hrp1 – Hypoxic response protein 1 in Mycobacterium tuberculosis

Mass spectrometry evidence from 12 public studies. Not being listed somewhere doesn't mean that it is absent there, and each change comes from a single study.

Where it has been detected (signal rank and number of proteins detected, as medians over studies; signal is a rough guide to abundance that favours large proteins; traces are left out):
- cultured cells [no. 150 of 2000 (11 studies, middle half 42 to 420)]

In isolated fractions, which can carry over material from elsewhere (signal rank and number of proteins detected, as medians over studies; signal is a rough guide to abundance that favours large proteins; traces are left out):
- cultured cells, culture medium [no. 5 of 780 (1 study)]

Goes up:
- Mycobacterium tuberculosis H37Rv cultured in Middlebrook 7H9 broth; DETA/NO (6 h) vs untreated: 5.2-fold (n=3)
- Mycobacterium tuberculosis H37Rv cultured in Middlebrook 7H9 broth; DETA/NO (20 h) vs untreated: 21-fold (n=3)

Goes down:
- Mycobacterium tuberculosis H37Ra cells grown in 7H9 medium with OADC; corramycin (0.125x MIC, 5 d) vs DMSO: 6.4-fold (n=4)
- cell lysate of Mycobacterium tuberculosis clinical isolate S169 cultures; acid stress pH 4.5 vs pH 6.5: 28-fold (n=3)
- cell pellets of Mycobacterium tuberculosis cultures; streptomycin and telaprevir vs streptomycin alone: 2.2-fold (n=3)
- culture supernatant of Mycobacterium tuberculosis; streptomycin and telaprevir vs streptomycin alone: 2.9-fold (n=3)

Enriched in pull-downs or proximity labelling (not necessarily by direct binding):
- anti-FLAG pull-downs from Mycobacterium tuberculosis H37Rv; mutant TB15.3 pull-down vs FLAG control: 3.1-fold (n=3)